Mouse retina proteins captured by a wild-type versus a SNARE-binding-deficient Complexin 4 peptide

Complexin 4 is a small SNARE-complex regulator and the main complexin at rod photoreceptor ribbon synapses, where it is thought to restrain sustained vesicle release during light adaptation. Detergent extracts of light-adapted adult mouse retina were incubated with beads carrying a synthetic Complexin 4 peptide containing its SNARE-binding helix. The control beads carried the same peptide with two residues (K79A/Y80A) exchanged to abolish SNARE binding. Proteins eluted from the beads were digested and quantified by label-free mass spectrometry, so proteins enriched on the wild-type peptide are candidate partners of Complexin 4-bound SNARE complexes.

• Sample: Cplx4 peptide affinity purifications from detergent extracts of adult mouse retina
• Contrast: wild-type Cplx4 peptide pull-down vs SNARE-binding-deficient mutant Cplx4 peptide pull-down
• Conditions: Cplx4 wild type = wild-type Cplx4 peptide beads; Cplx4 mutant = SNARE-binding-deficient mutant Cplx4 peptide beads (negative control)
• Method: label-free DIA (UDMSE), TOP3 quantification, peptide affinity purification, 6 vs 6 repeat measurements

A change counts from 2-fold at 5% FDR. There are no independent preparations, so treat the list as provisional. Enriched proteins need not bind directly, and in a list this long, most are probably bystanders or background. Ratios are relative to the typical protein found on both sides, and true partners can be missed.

Of 1196 proteins compared, 209 were enriched.

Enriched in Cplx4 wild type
Gene,Description,Factor,Same direction in
Eipr1,EARP and GARP complex-interacting protein 1,13x,2/2
Myh10,Myosin-10,12x,6/6
Rnh1,Ribonuclease inhibitor,11x,4/4
Myh9,Myosin-9,11x,4/4
Pcbp4,Poly(rC)-binding protein 4,10x,2/2
Kpnb1,Importin subunit beta-1,9x,6/6
Psmb1,Proteasome subunit beta type-1,8.3x,2/2
Actn1,Alpha-actinin-1,7.6x,6/6
Napb,Beta-soluble NSF attachment protein,7.6x,2/2
Ppp2r2d,Serine/threonine-protein phosphatase 2A 55 kDa regulatory subunit B delta isoform,7.3x,4/4
Snap47,Synaptosomal-associated protein 47,7.3x,2/2
Napa,Alpha-soluble NSF attachment protein,7.2x,2/2
Rpap3,RNA polymerase II-associated protein 3,6.9x,2/2
Akap9,A-kinase anchor protein 9,6.8x,2/2
Actn4,Alpha-actinin-4,6.7x,6/6
Dnaaf10,Dynein axonemal assembly factor 10,6.3x,2/2
Vamp2,Vesicle-associated membrane protein 2,6.3x,2/2
Gtpbp1,GTP-binding protein 1,5.7x,2/2
Vars2,"Valine--tRNA ligase, mitochondrial",5.7x,2/2
H3c2,Histone H3.2,5.6x,2/2
Kiaa0513,Uncharacterized protein KIAA0513,5.5x,2/2
Mapre1,Microtubule-associated protein RP/EB family member 1,5.5x,4/4
Snap25,Synaptosomal-associated protein 25,5.4x,6/6
Cdc42bpb,Serine/threonine-protein kinase MRCK beta,5.4x,2/2
Mapre2,Microtubule-associated protein RP/EB family member 2,5.2x,4/4
Ap3s1,AP-3 complex subunit sigma-1,4.9x,4/4
Cask,Peripheral plasma membrane protein CASK,4.7x,2/2
Map1lc3b,Microtubule-associated protein 1 light chain 3 beta,4.7x,2/2
Cct8,T-complex protein 1 subunit theta,4.7x,6/6
Cct5,T-complex protein 1 subunit epsilon,4.6x,6/6
Fyco1,FYVE and coiled-coil domain-containing protein 1,4.5x,4/4
H3c1,Histone H3.1,4.5x,2/2
Gucy2f,Retinal guanylyl cyclase 2,4.4x,6/6
Cct6a,T-complex protein 1 subunit zeta,4.3x,4/4
Myh14,Myosin-14,4.3x,4/4
Necab2,N-terminal EF-hand calcium-binding protein 2,4.3x,4/4
Myl9,Myosin regulatory light polypeptide 9,4.2x,2/2
Dlst,"Dihydrolipoyllysine-residue succinyltransferase component of 2-oxoglutarate dehydrogenase complex, mitochondrial",4.1x,2/2
Tbl1xr1,F-box-like/WD repeat-containing protein TBL1XR1,4.1x,4/4
Kif3a,Kinesin-like protein KIF3A,4.1x,2/2
Atp6v1h,V-type proton ATPase subunit H,4.1x,2/2
Smarcc1,SWI/SNF complex subunit SMARCC1,4x,2/2
Hdac3,Histone deacetylase 3,3.9x,4/4
Cct7,T-complex protein 1 subunit eta,3.8x,4/4
C1qbp,"Complement component 1 Q subcomponent-binding protein, mitochondrial",3.8x,6/6
Ppp1r12a,Protein phosphatase 1 regulatory subunit 12A,3.7x,4/4
Rogdi,Protein rogdi homolog,3.7x,6/6
Obscn,Obscurin,3.7x,2/2
Pdhb,"Pyruvate dehydrogenase E1 component subunit beta, mitochondrial",3.6x,2/2
Ttc8,Tetratricopeptide repeat protein 8,3.6x,2/2
Dhps,Deoxyhypusine synthase,3.6x,2/2
Golga2,Golgin subfamily A member 2,3.6x,4/4
Camk2a,Calcium/calmodulin-dependent protein kinase type II subunit alpha,3.6x,6/6
Nedd4,E3 ubiquitin-protein ligase NEDD4,3.6x,4/4
Ap3m2,AP-3 complex subunit mu-2,3.6x,6/6
Ap2b1,AP-2 complex subunit beta,3.6x,6/6
Eif2b2,Translation initiation factor eIF2B subunit beta,3.5x,4/4
Myl12b,Myosin regulatory light chain 12B,3.5x,6/6
Cct2,T-complex protein 1 subunit beta,3.5x,4/4
Ctsd,Cathepsin D,3.5x,2/2
Ap3d1,AP-3 complex subunit delta-1,3.4x,2/2
Tcp1,T-complex protein 1 subunit alpha,3.4x,6/6
Stub1,E3 ubiquitin-protein ligase CHIP,3.3x,4/4
Atp6v1b2,"V-type proton ATPase subunit B, brain isoform",3.3x,6/6
Ppp2ca,Serine/threonine-protein phosphatase 2A catalytic subunit alpha isoform,3.3x,4/4
Cct4,T-complex protein 1 subunit delta,3.3x,4/4
Gnb2,Guanine nucleotide-binding protein G(I)/G(S)/G(T) subunit beta-2,3.3x,4/4
Gucy2e,Retinal guanylyl cyclase 1,3.3x,6/6
Ap2a2,AP-2 complex subunit alpha-2,3.3x,6/6
Ctnnbl1,Beta-catenin-like protein 1,3.2x,4/4
Cct3,T-complex protein 1 subunit gamma,3.2x,4/4
Dync1i2,Cytoplasmic dynein 1 intermediate chain 2,3.1x,6/6
Aifm1,"Apoptosis-inducing factor 1, mitochondrial",3.1x,4/4
Mapre3,Microtubule-associated protein RP/EB family member 3,3.1x,4/4
Ina,Alpha-internexin,3.1x,6/6
Ndel1,Nuclear distribution protein nudE-like 1,3.1x,2/2
Pklr,Pyruvate kinase PKLR,3.1x,2/2
Kif3b,Kinesin-like protein KIF3B,3x,2/2
Bbs1,BBSome complex member BBS1,3x,2/2
Ctnnd2,Catenin delta-2,3x,2/2
Bbs9,Protein PTHB1,3x,2/2
Gatad2b,Transcriptional repressor p66-beta,3x,6/6
Plec,Plectin,3x,4/4
Bbs5,BBSome complex member BBS5,3x,2/2
Bbs7,BBSome complex member BBS7,3x,2/2
Erlin2,Erlin-2,3x,4/4
Hspd1,"60 kDa heat shock protein, mitochondrial",2.9x,4/4
Bbs2,BBSome complex member BBS2,2.9x,2/2
Bbs4,BBSome complex member BBS4,2.9x,2/2
Ap1b1,AP-1 complex subunit beta-1,2.9x,4/4
Hp1bp3,Heterochromatin protein 1-binding protein 3,2.9x,2/2
Nlgn3,Neuroligin-3,2.8x,6/6
Ppp2r5e,Serine/threonine-protein phosphatase 2A 56 kDa regulatory subunit epsilon isoform,2.8x,4/4
Ap2a1,AP-2 complex subunit alpha-1,2.8x,6/6
Surf2,Surfeit locus protein 2,2.8x,2/2
Wdr7,WD repeat-containing protein 7,2.8x,6/6
Gatad2a,Transcriptional repressor p66 alpha,2.8x,4/4
Ogdh,2-oxoglutarate dehydrogenase complex component E1,2.7x,2/2
Psmd14,26S proteasome non-ATPase regulatory subunit 14,2.7x,4/4
U2surp,U2 snRNP-associated SURP motif-containing protein,2.7x,2/2
Nlgn2,Neuroligin-2,2.7x,2/2
Ap2m1,AP-2 complex subunit mu,2.7x,6/6
Prpf8,Pre-mRNA-processing-splicing factor 8,2.7x,6/6
Cadps,Calcium-dependent secretion activator 1,2.6x,6/6
Dnaja1,DnaJ homolog subfamily A member 1,2.6x,6/6
Vps16,Vacuolar protein sorting-associated protein 16 homolog,2.6x,2/2
Psmd5,26S proteasome non-ATPase regulatory subunit 5,2.6x,4/4
Psmd4,26S proteasome non-ATPase regulatory subunit 4,2.6x,4/4
Polr2m,DNA-directed RNA polymerase II subunit GRINL1A,2.5x,4/4
Pdpr,"Pyruvate dehydrogenase phosphatase regulatory subunit, mitochondrial",2.5x,2/2
Dpf2,Zinc finger protein ubi-d4,2.5x,2/2
Rab3gap2,Rab3 GTPase-activating protein non-catalytic subunit,2.5x,2/2
Ppp2r5c,Serine/threonine-protein phosphatase 2A 56 kDa regulatory subunit gamma isoform,2.5x,2/2
Ppp2r2a,Serine/threonine-protein phosphatase 2A 55 kDa regulatory subunit B alpha isoform,2.5x,6/6
Gnb3,Guanine nucleotide-binding protein G(I)/G(S)/G(T) subunit beta-3,2.5x,4/4
Sphkap,A-kinase anchor protein SPHKAP,2.5x,2/2
Psmd1,26S proteasome non-ATPase regulatory subunit 1,2.5x,4/4
Hectd3,E3 ubiquitin-protein ligase HECTD3,2.5x,2/2
Plcd3,"1-phosphatidylinositol 4,5-bisphosphate phosphodiesterase delta-3",2.5x,2/2
Cct6b,T-complex protein 1 subunit zeta-2,2.5x,2/2
Kpna2,Importin subunit alpha-1,2.5x,4/4
Cetn3,Centrin-3,2.5x,2/2
Wdtc1,WD and tetratricopeptide repeats protein 1,2.5x,2/2
Hmcn1,Hemicentin-1,2.5x,2/2
Ppp1cb,Serine/threonine-protein phosphatase PP1-beta catalytic subunit,2.4x,6/6
Dlg1,Disks large homolog 1,2.4x,2/2
Vps33a,Vacuolar protein sorting-associated protein 33A,2.4x,2/2
Cpsf3,Cleavage and polyadenylation specificity factor subunit 3,2.4x,6/6
Sec23a,Protein transport protein Sec23A,2.4x,2/2
Grk1,Rhodopsin kinase GRK1,2.4x,2/2
Dpysl3,Dihydropyrimidinase-related protein 3,2.4x,6/6
Mia2,Melanoma inhibitory activity protein 2,2.3x,2/2
Vps53,Vacuolar protein sorting-associated protein 53 homolog,2.3x,2/2
Wdr4,tRNA (guanine-N(7)-)-methyltransferase non-catalytic subunit WDR4,2.3x,2/2
Wdr77,Methylosome protein WDR77,2.3x,4/4
Atp6v1e1,V-type proton ATPase subunit E 1,2.3x,2/2
Psmc1,26S proteasome regulatory subunit 4,2.3x,4/4
Kif1a,Kinesin-like protein KIF1A,2.3x,2/2
Mapk1,Mitogen-activated protein kinase 1,2.3x,2/2
Psma1,Proteasome subunit alpha type-1,2.3x,2/2
Ctnna1,Catenin alpha-1,2.3x,6/6
Ap2s1,AP-2 complex subunit sigma,2.3x,6/6
Kif5c,Kinesin heavy chain isoform 5C,2.3x,2/2
Dynlt1,Dynein light chain Tctex-type 1,2.2x,2/2
Vps45,Vacuolar protein sorting-associated protein 45,2.2x,2/2
Mta1,Metastasis-associated protein MTA1,2.2x,2/2
Ogfod1,Prolyl 3-hydroxylase OGFOD1,2.2x,2/2
Sptb,"Spectrin beta chain, erythrocytic",2.2x,4/4
Dync1i1,Cytoplasmic dynein 1 intermediate chain 1,2.2x,2/2
Gtf3c4,General transcription factor 3C polypeptide 4,2.2x,4/4
Ddx3x,ATP-dependent RNA helicase DDX3X,2.2x,2/2
Smc3,Structural maintenance of chromosomes protein 3,2.2x,4/4
Arf4,ADP-ribosylation factor 4,2.2x,2/2
Sh3gl2,Endophilin-A1,2.2x,4/4
Psmc4,26S proteasome regulatory subunit 6B,2.2x,4/4
Hsp90ab1,Heat shock protein HSP 90-beta,2.2x,6/6
Gls,"Glutaminase kidney isoform, mitochondrial",2.2x,2/2
Dnaja3,"DnaJ homolog subfamily A member 3, mitochondrial",2.2x,2/2
Ruvbl1,RuvB-like 1,2.1x,6/6
Ctnna2,Catenin alpha-2,2.1x,6/6
Arhgef7,Rho guanine nucleotide exchange factor 7,2.1x,2/2
Cops6,COP9 signalosome complex subunit 6,2.1x,6/6
Apeh,Acylamino-acid-releasing enzyme,2.1x,6/6
Cltc,Clathrin heavy chain 1,2.1x,5/6
Nsf,Vesicle-fusing ATPase,2.1x,6/6
Ndufaf5,"Arginine-hydroxylase NDUFAF5, mitochondrial",2.1x,6/6
Dlgap4,Disks large-associated protein 4,2.1x,2/2
Atp6v1g1,V-type proton ATPase subunit G 1,2.1x,2/2
Psmd2,26S proteasome non-ATPase regulatory subunit 2,2.1x,4/4
Arid1a,AT-rich interactive domain-containing protein 1A,2.1x,2/2
Psma2,Proteasome subunit alpha type-2,2.1x,2/2
Kcnj14,ATP-sensitive inward rectifier potassium channel 14,2.1x,2/2
Pcna,Proliferating cell nuclear antigen,2.1x,2/2
Psmd3,26S proteasome non-ATPase regulatory subunit 3,2.1x,4/4
Akap8l,A-kinase anchor protein 8-like,2.1x,4/4
Clta,Clathrin light chain A,2.1x,5/5
Pkp4,Plakophilin-4,2.1x,2/2
Actl6b,Actin-like protein 6B,2.1x,2/2
Gfap,Glial fibrillary acidic protein,2.1x,6/6
Stxbp1,Syntaxin-binding protein 1,2.1x,6/6
Bckdhb,"2-oxoisovalerate dehydrogenase subunit beta, mitochondrial",2.1x,6/6
Cyc1,"Cytochrome c1, heme protein, mitochondrial",2.1x,4/4
Cops3,COP9 signalosome complex subunit 3,2.1x,6/6
Cdc37,Hsp90 co-chaperone Cdc37,2.1x,6/6
Sptbn1,"Spectrin beta chain, non-erythrocytic 1",2.1x,6/6
Smarcd2,SWI/SNF-related matrix-associated actin-dependent regulator of chromatin subfamily D member 2,2.1x,4/4
Dlat,"Dihydrolipoyllysine-residue acetyltransferase component of pyruvate dehydrogenase complex, mitochondrial",2.1x,2/2
Psmd11,26S proteasome non-ATPase regulatory subunit 11,2.1x,4/4
Cops4,COP9 signalosome complex subunit 4,2x,6/6
Mepce,7SK snRNA methylphosphate capping enzyme,2x,4/4
Kpna3,Importin subunit alpha-4,2x,6/6
Ctnnb1,Catenin beta-1,2x,6/6
Prmt5,Protein arginine N-methyltransferase 5,2x,4/4
Smarca4,SWI/SNF-related matrix-associated actin-dependent regulator of chromatin subfamily A member 4,2x,2/2
Hdac1,Histone deacetylase 1,2x,6/6
Psmb5,Proteasome subunit beta type-5,2x,2/2
Fkbp8,Peptidyl-prolyl cis-trans isomerase FKBP8,2x,2/2
Prkar1a,cAMP-dependent protein kinase type I-alpha regulatory subunit,2x,4/4

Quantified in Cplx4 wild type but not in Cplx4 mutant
Symbol,Protein name,Replicates detected
Stx3,Syntaxin-3,6/6
Stx6,Syntaxin-6,6/6
Arf2,ADP-ribosylation factor 2,6/6
Kifap3,Kinesin-associated protein 3,6/6
Relch,RAB11-binding protein RELCH,6/6
Stx1b,Syntaxin-1B,6/6
Pih1d1,PIH1 domain-containing protein 1,6/6
Chchd2,Coiled-coil-helix-coiled-coil-helix domain-containing protein 2,6/6
Usp9x,Ubiquitin carboxyl-terminal hydrolase 9X,6/6
Mtcl3,Microtubule cross-linking factor 3,6/6
Stag2,Cohesin subunit SA-2,6/6

The neuronal SNARE proteins Vamp2 and Snap25 are enriched on the wild-type peptide, and Syntaxin-1B and the ribbon-synapse Syntaxin-3 were detected only in its eluates. Alpha- and beta-SNAP (Napa, Napb), which bind assembled SNARE complexes, are also enriched, as expected if the bait captures intact complexes. This is an affinity pull-down rather than a retinal proteome, and abundant cytoskeletal proteins such as non-muscle myosins and alpha-actinins may partly reflect bead background rather than specific interaction. The six replicates per group are technical repeats at the digestion step from three independent pull-down experiments, so they overstate the number of independent samples.